## Rattus norvegicus DCN1-like protein (Dcun1d2)

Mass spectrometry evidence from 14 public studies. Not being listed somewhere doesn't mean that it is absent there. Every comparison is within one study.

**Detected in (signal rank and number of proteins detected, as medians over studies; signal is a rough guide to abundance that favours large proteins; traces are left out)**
* heart	#2500 of 4600 (3 studies, 2000 to 4000)
* heart left ventricle	#2300 of 3900 (1 study)
* right ventricle	#2900 of 5300 (1 study)
* left ventricle	#3000 of 5400 (1 study)
* frontal cortex	#3200 of 5800 (2 studies, 3000 to 3500)
* cerebral cortex	#2700 of 3900 (1 study)
* right atrium	#3300 of 5700 (1 study)
* kidney	#3900 of 7600 (2 studies, 3300 to 4400)
* left atrium	#3400 of 5600 (1 study)
* medial prefrontal cortex	#3100 of 4500 (1 study)
* INS-1E cells	#5200 of 10000 (1 study)
* hippocampus	#5600 of 8000 (3 studies, 3100 to 6000)

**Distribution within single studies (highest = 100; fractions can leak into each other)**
* fractions of INS-1E cells: cytoplasm 100, whole 40, nucleus 5, membranes 4

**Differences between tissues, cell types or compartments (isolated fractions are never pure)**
* cytoplasm vs total lysate — Rattus norvegicus INS-1E cells — 2-fold higher (n=3)
* membrane fraction vs total lysate — Rattus norvegicus INS-1E cells — 13-fold lower (n=3)
* nucleus vs total lysate — Rattus norvegicus INS-1E cells — 8.7-fold lower (n=3)